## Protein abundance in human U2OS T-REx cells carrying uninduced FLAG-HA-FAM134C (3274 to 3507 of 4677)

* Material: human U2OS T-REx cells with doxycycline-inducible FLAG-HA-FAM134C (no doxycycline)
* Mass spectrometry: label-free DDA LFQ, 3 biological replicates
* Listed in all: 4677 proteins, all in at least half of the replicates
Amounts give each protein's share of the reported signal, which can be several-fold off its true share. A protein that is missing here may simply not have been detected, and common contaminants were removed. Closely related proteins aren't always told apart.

Rank	Gene	Protein id	Protein	Amount (ppm)
3274	ARHGEF10	O15013	Rho guanine nucleotide exchange factor 10	11
3275	ELP4	Q96EB1	Elongator complex protein 4	11
3276	MRPL18	Q9H0U6	Large ribosomal subunit protein uL18m	11
3277	RAB8B	Q92930	Ras-related protein Rab-8B	11
3278	YIPF3	Q9GZM5	Protein YIPF3	11
3279	COG4	Q9H9E3	Conserved oligomeric Golgi complex subunit 4	11
3280	GGCX	P38435	Vitamin K-dependent gamma-carboxylase	11
3281	MRPL58	Q14197	Large ribosomal subunit protein mL62	11
3282	ROMO1	P60602	Reactive oxygen species modulator 1	11
3283	SELENOF	O60613	Selenoprotein F	11
3284	GYS1	P13807	Glycogen [starch] synthase, muscle	11
3285	CCDC12	Q8WUD4	Coiled-coil domain-containing protein 12	11
3286	CRLF3	Q8IUI8	Cytokine receptor-like factor 3	11
3287	CXADR	P78310	Coxsackievirus and adenovirus receptor	11
3288	ZNF706	Q9Y5V0	Zinc finger protein 706	11
3289	NCDN	Q9UBB6	Neurochondrin	11
3290	ATAD1	Q8NBU5	Outer mitochondrial transmembrane helix translocase	11
3291	PPP4R3B	Q5MIZ7	Serine/threonine-protein phosphatase 4 regulatory subunit 3B	11
3292	UBXN6	Q9BZV1	UBX domain-containing protein 6	11
3293	CYFIP2	Q96F07	Cytoplasmic FMR1-interacting protein 2	11
3294	MB21D2	Q8IYB1	Nucleotidyltransferase MB21D2	11
3295	EHD2	Q9NZN4	EH domain-containing protein 2	11
3296	RABEPK	Q7Z6M1	Rab9 effector protein with kelch motifs	11
3297	IRAK1	P51617	Interleukin-1 receptor-associated kinase 1	11
3298	MRFAP1	Q9Y605	MORF4 family-associated protein 1	11
3299	SNUPN	O95149	Snurportin-1	11
3300	RBM19	Q9Y4C8	Probable RNA-binding protein 19	11
3301	TP53I11	E9PPM1	Tumor protein p53-inducible protein 11	11
3302	HLA-C	P10321	HLA class I histocompatibility antigen, C alpha chain	11
3303	FHL3	Q13643	Four and a half LIM domains protein 3	11
3304	FKBP5	Q13451	Peptidyl-prolyl cis-trans isomerase FKBP5	11
3305	HOMER3	Q9NSC5	Homer protein homolog 3	11
3306	HUS1	O60921	Checkpoint protein HUS1	11
3307	METTL26	Q96S19	Methyltransferase-like 26	11
3308	CTU1	Q7Z7A3	Cytoplasmic tRNA 2-thiolation protein 1	11
3309	MAZ	P56270	Myc-associated zinc finger protein	11
3310	CDC16	Q13042	Cell division cycle protein 16 homolog	11
3311	C8orf33	Q9H7E9	UPF0488 protein C8orf33	11
3312	MPC2	O95563	Mitochondrial pyruvate carrier 2	10
3313	NT5C3A	Q9H0P0	Cytosolic 5'-nucleotidase 3A	10
3314	LAMTOR2	Q9Y2Q5	Ragulator complex protein LAMTOR2	10
3315	ID1	P41134	DNA-binding protein inhibitor ID-1	10
3316	OARD1	Q9Y530	ADP-ribose glycohydrolase OARD1	10
3317	SRFBP1	Q8NEF9	Serum response factor-binding protein 1	10
3318	PPP1R10	Q96QC0	Serine/threonine-protein phosphatase 1 regulatory subunit 10	10
3319	TEPSIN	Q96N21	AP-4 complex accessory subunit Tepsin	10
3320	DROSHA	Q9NRR4	Ribonuclease 3	10
3321	MAGT1	Q9H0U3	Dolichyl-diphosphooligosaccharide--protein glycosyltransferase subunit MAGT1	10
3322	NUP35	Q8NFH5	Nucleoporin NUP35	10
3323	NAA35	Q5VZE5	N-alpha-acetyltransferase 35, NatC auxiliary subunit	10
3324	MPP7	Q5T2T1	MAGUK p55 subfamily member 7	10
3325	SMG5	Q9UPR3	Nonsense-mediated mRNA decay factor SMG5	10
3326	MRPL33	O75394	Large ribosomal subunit protein bL33m	10
3327	AKAP9	Q99996	A-kinase anchor protein 9	10
3328	MASTL	Q96GX5	Serine/threonine-protein kinase greatwall	10
3329	CIRBP	Q14011	Cold-inducible RNA-binding protein	10
3330	PIR	O00625	Pirin	10
3331	CNOT10	Q9H9A5	CCR4-NOT transcription complex subunit 10	10
3332	IKBKB	O14920	Inhibitor of nuclear factor kappa-B kinase subunit beta	10
3333	EMC8	O43402	ER membrane protein complex subunit 8	10
3334	CMC1	Q7Z7K0	COX assembly mitochondrial protein homolog	10
3335	NDUFA2	O43678	NADH dehydrogenase [ubiquinone] 1 alpha subcomplex subunit 2	10
3336	TAF10	Q12962	Transcription initiation factor TFIID subunit 10	10
3337	RAF1	P04049	RAF proto-oncogene serine/threonine-protein kinase	10
3338	ASCC3	Q8N3C0	Activating signal cointegrator 1 complex subunit 3	10
3339	CBX1	P83916	Chromobox protein homolog 1	10
3340	MPRIP	Q6WCQ1	Myosin phosphatase Rho-interacting protein	10
3341	SLFN5	Q08AF3	Schlafen family member 5	10
3342	COMMD10	Q9Y6G5	COMM domain-containing protein 10	10
3343	BCS1L	Q9Y276	Mitochondrial chaperone BCS1	10
3344	PRKCI	P41743	Protein kinase C iota type	10
3345	RELL1	Q8IUW5	RELT-like protein 1	10
3346	TMED5	Q9Y3A6	Transmembrane emp24 domain-containing protein 5	10
3347	PDPK1/PDPK2P	O15530	3-phosphoinositide-dependent protein kinase 1	10
3348	DPP7	Q9UHL4	Dipeptidyl peptidase 2	9.9
3349	GMNN	O75496	Geminin	9.9
3350	DAXX	Q9UER7	Death domain-associated protein 6	9.9
3351	CHLSN	Q9BRJ6	Protein cholesin	9.9
3352	ATP1A2	P50993	Sodium/potassium-transporting ATPase subunit alpha-2	9.9
3353	MAP3K2	Q9Y2U5	Mitogen-activated protein kinase kinase kinase 2	9.9
3354	MINPP1	Q9UNW1	Multiple inositol polyphosphate phosphatase 1	9.9
3355	PTPMT1	Q8WUK0	Phosphatidylglycerophosphatase and protein-tyrosine phosphatase 1	9.9
3356	CADM4	Q8NFZ8	Cell adhesion molecule 4	9.9
3357	NXF1	Q9UBU9	Nuclear RNA export factor 1	9.9
3358	MED17	Q9NVC6	Mediator of RNA polymerase II transcription subunit 17	9.9
3359	LIMCH1	Q9UPQ0	LIM and calponin homology domains-containing protein 1	9.9
3360	TLE3	Q04726	Transducin-like enhancer protein 3	9.9
3361	POU2F1/POU2F3	P14859	POU domain, class 2, transcription factor 1	9.9
3362	DIMT1	Q9UNQ2	Dimethyladenosine transferase	9.9
3363	TP53BP1	Q12888	TP53-binding protein 1	9.9
3364	GABARAPL1	Q9H0R8	Gamma-aminobutyric acid receptor-associated protein-like 1	9.9
3365	CNOT9	Q92600	CCR4-NOT transcription complex subunit 9	9.9
3366	MGST1	P10620	Microsomal glutathione S-transferase 1	9.8
3367	MAX	P61244	Protein max	9.8
3368	DLGAP4	Q9Y2H0	Disks large-associated protein 4	9.8
3369	SCYL2	Q6P3W7	SCY1-like protein 2	9.8
3370	CTNNAL1	Q9UBT7	Alpha-catulin	9.8
3371	MRPL9	Q9BYD2	Large ribosomal subunit protein bL9m	9.8
3372	MRPL35	Q9NZE8	Large ribosomal subunit protein bL35m	9.8
3373	FIP1L1	Q6UN15	Pre-mRNA 3'-end-processing factor FIP1	9.8
3374	NMT2	O60551	Glycylpeptide N-tetradecanoyltransferase 2	9.8
3375	PRKAR2B	P31323	cAMP-dependent protein kinase type II-beta regulatory subunit	9.8
3376	BCAT2	O15382	Branched-chain-amino-acid aminotransferase, mitochondrial	9.8
3377	IFI16	Q16666	Gamma-interferon-inducible protein 16	9.8
3378	DYNLT3	P51808	Dynein light chain Tctex-type 3	9.8
3379	QSER1	Q2KHR3	Glutamine and serine-rich protein 1	9.8
3380	TCF12	Q99081	Transcription factor 12	9.7
3381	CWC15	Q9P013	Spliceosome-associated protein CWC15 homolog	9.7
3382	DDHD1	Q8NEL9	Phospholipase DDHD1	9.7
3383	KATNAL1	Q9BW62	Katanin p60 ATPase-containing subunit A-like 1	9.7
3384	RTN4IP1	Q8WWV3	NAD(P)H oxidoreductase RTN4IP1, mitochondrial	9.7
3385	APOO	Q9BUR5	MICOS complex subunit MIC26	9.7
3386	WDR11	Q9BZH6	WD repeat-containing protein 11	9.7
3387	YJU2	Q9BW85	Splicing factor YJU2	9.7
3388	TRAPPC4	Q9Y296	Trafficking protein particle complex subunit 4	9.7
3389	RNF214	Q8ND24	RING finger protein 214	9.7
3390	CETN2	P41208	Centrin-2	9.7
3391	UBE2A	P49459	Ubiquitin-conjugating enzyme E2 A	9.7
3392	LRWD1	Q9UFC0	Leucine-rich repeat and WD repeat-containing protein 1	9.6
3393	POLR1D	Q7Z776	DNA-directed RNA polymerases I and III subunit RPAC2	9.6
3394	RAD1	O60671	Cell cycle checkpoint protein RAD1	9.6
3395	MAP4K2	Q12851	Mitogen-activated protein kinase kinase kinase kinase 2	9.6
3396	TMA16	Q96EY4	Translation machinery-associated protein 16	9.6
3397	UBR1	Q8IWV7	E3 ubiquitin-protein ligase UBR1	9.6
3398	NDUFAF4	Q9P032	NADH dehydrogenase [ubiquinone] 1 alpha subcomplex assembly factor 4	9.6
3399	MGAT2	Q10469	Alpha-1,6-mannosyl-glycoprotein 2-beta-N-acetylglucosaminyltransferase	9.6
3400	HS2ST1	Q7LGA3	Heparan sulfate 2-O-sulfotransferase 1	9.6
3401	GTF3C2	Q8WUA4	General transcription factor 3C polypeptide 2	9.6
3402	ATP6V0D1	P61421	V-type proton ATPase subunit d 1	9.5
3403	POLR1A	O95602	DNA-directed RNA polymerase I subunit RPA1	9.5
3404	EED	O75530	Polycomb protein EED	9.5
3405	TPMT	P51580	Thiopurine S-methyltransferase	9.5
3406	ZC3HC1	Q86WB0	Zinc finger C3HC-type protein 1	9.5
3407	SYPL1	Q16563	Synaptophysin-like protein 1	9.5
3408	TOLLIP	Q9H0E2	Toll-interacting protein	9.5
3409	MRPS14	O60783	Small ribosomal subunit protein uS14m	9.5
3410	NME6	O75414	Nucleoside diphosphate kinase 6	9.5
3411	POLDIP3	Q9BY77	Polymerase delta-interacting protein 3	9.5
3412	CANT1	Q8WVQ1	Soluble calcium-activated nucleotidase 1	9.5
3413	ARID1B	Q8NFD5	AT-rich interactive domain-containing protein 1B	9.5
3414	UBE2H	P62256	Ubiquitin-conjugating enzyme E2 H	9.5
3415	SPG21	Q9NZD8	Maspardin	9.5
3416	MIS18A	Q9NYP9	Protein Mis18-alpha	9.5
3417	SLC4A7	Q9Y6M7	Sodium bicarbonate cotransporter 3	9.4
3418	NHEJ1	Q9H9Q4	Non-homologous end-joining factor 1	9.4
3419	EXOC2	Q96KP1	Exocyst complex component 2	9.4
3420	STX12	Q86Y82	Syntaxin-12	9.4
3421	CACUL1	Q86Y37	CDK2-associated and cullin domain-containing protein 1	9.4
3422	TGFB1I1	O43294	Transforming growth factor beta-1-induced transcript 1 protein	9.4
3423	AKAP8L	Q9ULX6	A-kinase anchor protein 8-like	9.4
3424	PAWR	Q96IZ0	PRKC apoptosis WT1 regulator protein	9.4
3425	DYNC2H1	Q8NCM8	Cytoplasmic dynein 2 heavy chain 1	9.4
3426	CCNB2	O95067	G2/mitotic-specific cyclin-B2	9.3
3427	TRIM26	Q12899	Tripartite motif-containing protein 26	9.3
3428	TRABD	Q9H4I3	TraB domain-containing protein	9.3
3429	TXLNG	Q9NUQ3	Gamma-taxilin	9.3
3430	KTI12	Q96EK9	Protein KTI12 homolog	9.3
3431	COMMD5	Q9GZQ3	COMM domain-containing protein 5	9.3
3432	ARFGEF1	Q9Y6D6	Brefeldin A-inhibited guanine nucleotide-exchange protein 1	9.3
3433	THG1L	Q9NWX6	Probable tRNA(His) guanylyltransferase	9.3
3434	PDCL	Q13371	Phosducin-like protein	9.3
3435	RAC2	P15153	Ras-related C3 botulinum toxin substrate 2	9.3
3436	ISCA2	Q86U28	Iron-sulfur cluster assembly 2 homolog, mitochondrial	9.3
3437	LAS1L	Q9Y4W2	Ribosomal biogenesis protein LAS1L	9.2
3438	LAMB3	Q13751	Laminin subunit beta-3	9.2
3439	NDUFS7	O75251	NADH dehydrogenase [ubiquinone] iron-sulfur protein 7, mitochondrial	9.2
3440	CD59	P13987	CD59 glycoprotein	9.2
3441	ARL6IP4	Q66PJ3	ADP-ribosylation factor-like protein 6-interacting protein 4	9.2
3442	TSSC4	Q9Y5U2	U5 small nuclear ribonucleoprotein TSSC4	9.2
3443	PSMG4	Q5JS54	Proteasome assembly chaperone 4	9.1
3444	RHOT1	Q8IXI2	Mitochondrial Rho GTPase 1	9.1
3445	YTHDC2	Q9H6S0	3'-5' RNA helicase YTHDC2	9.1
3446	MARCHF5	Q9NX47	E3 ubiquitin-protein ligase MARCHF5	9.1
3447	NISCH	Q9Y2I1	Nischarin	9.1
3448	PCYT2	Q99447	Ethanolamine-phosphate cytidylyltransferase	9.1
3449	MIOS	Q9NXC5	GATOR2 complex protein MIOS	9.1
3450	RING1	Q06587	E3 ubiquitin-protein ligase RING1	9.1
3451	EXOSC3	Q9NQT5	Exosome complex component RRP40	9.1
3452	UBXN4	Q92575	UBX domain-containing protein 4	9.1
3453	ACP2	P11117	Lysosomal acid phosphatase	9
3454	NOP10	Q9NPE3	H/ACA ribonucleoprotein complex subunit 3	9
3455	COA6	Q5JTJ3	Cytochrome c oxidase assembly factor 6 homolog	9
3456	STK39	Q9UEW8	STE20/SPS1-related proline-alanine-rich protein kinase	9
3457	RABGGTA	Q92696	Geranylgeranyl transferase type-2 subunit alpha	9
3458	POGLUT2	Q6UW63	Protein O-glucosyltransferase 2	9
3459	KLHDC4	Q8TBB5	Kelch domain-containing protein 4	9
3460	PARP14	Q460N5	Protein mono-ADP-ribosyltransferase PARP14	9
3461	LIMD1	Q9UGP4	LIM domain-containing protein 1	9
3462	WASL	O00401	Actin nucleation-promoting factor WASL	9
3463	STK38	Q15208	Serine/threonine-protein kinase 38	8.9
3464	RCC1L	Q96I51	RCC1-like G exchanging factor-like protein	8.9
3465	CDC45	O75419	Cell division control protein 45 homolog	8.9
3466	ACTR5	Q9H9F9	Actin-related protein 5	8.9
3467	STIM1	Q13586	Stromal interaction molecule 1	8.9
3468	BAG5	Q9UL15	BAG family molecular chaperone regulator 5	8.9
3469	MED22	Q15528	Mediator of RNA polymerase II transcription subunit 22	8.9
3470	LAGE3	Q14657	EKC/KEOPS complex subunit LAGE3	8.9
3471	PRXL2B	Q8TBF2	Prostamide/prostaglandin F synthase	8.9
3472	CDKAL1	Q5VV42	Threonylcarbamoyladenosine tRNA methylthiotransferase	8.8
3473	PANX1	Q96RD7	Pannexin-1	8.8
3474	BBS9	Q3SYG4	Protein PTHB1	8.8
3475	VIPAS39	Q9H9C1	Spermatogenesis-defective protein 39 homolog	8.8
3476	ZFP82	Q8N141	Zinc finger protein 82 homolog	8.8
3477	ATG4B	Q9Y4P1	Cysteine protease ATG4B	8.8
3478	NUDT16	Q96DE0	U8 snoRNA-decapping enzyme	8.8
3479	CCDC134	Q9H6E4	Coiled-coil domain-containing protein 134	8.8
3480	GSTCD	Q8NEC7	Glutathione S-transferase C-terminal domain-containing protein	8.8
3481	SUGCT	Q9HAC7	Succinyl-CoA:glutarate CoA-transferase	8.7
3482	APOBEC3C	Q9NRW3	DNA dC->dU-editing enzyme APOBEC-3C	8.7
3483	CHMP2A	O43633	Charged multivesicular body protein 2a	8.7
3484	DNAJB6	O75190	DnaJ homolog subfamily B member 6	8.7
3485	DOHH	Q9BU89	Deoxyhypusine hydroxylase	8.7
3486	RIMKLB	Q9ULI2	Beta-citrylglutamate synthase B	8.7
3487	MRPS12	O15235	Small ribosomal subunit protein uS12m	8.7
3488	SRC	P12931	Proto-oncogene tyrosine-protein kinase Src	8.6
3489	TSEN34	Q9BSV6	tRNA-splicing endonuclease subunit Sen34	8.6
3490	BLOC1S2	Q6QNY1	Biogenesis of lysosome-related organelles complex 1 subunit 2	8.6
3491	ISCU	Q9H1K1	Iron-sulfur cluster assembly enzyme ISCU	8.6
3492	CTR9	Q6PD62	RNA polymerase-associated protein CTR9 homolog	8.6
3493	FRG1	Q14331	Protein FRG1	8.6
3494	DCP1A	Q9NPI6	mRNA-decapping enzyme 1A	8.6
3495	EMC3	Q9P0I2	ER membrane protein complex subunit 3	8.6
3496	DDX56	Q9NY93	Probable ATP-dependent RNA helicase DDX56	8.6
3497	HAUS6	Q7Z4H7	HAUS augmin-like complex subunit 6	8.6
3498	DHRS11	Q6UWP2	Dehydrogenase/reductase SDR family member 11	8.6
3499	C5orf22	Q49AR2	UPF0489 protein C5orf22	8.6
3500	EHBP1	Q8NDI1	EH domain-binding protein 1	8.6
3501	MAN2A1	Q16706	Alpha-mannosidase 2	8.6
3502	CDKN2AIPNL	Q96HQ2	CDKN2AIP N-terminal-like protein	8.5
3503	SYNGR2	O43760	Synaptogyrin-2	8.5
3504	OGDHL	Q9ULD0	2-oxoglutarate dehydrogenase-like, mitochondrial	8.5
3505	ARFIP2	P53365	Arfaptin-2	8.5
3506	FGF1	P05230	Fibroblast growth factor 1	8.5
3507	POLR3E	Q9NVU0	DNA-directed RNA polymerase III subunit RPC5	8.5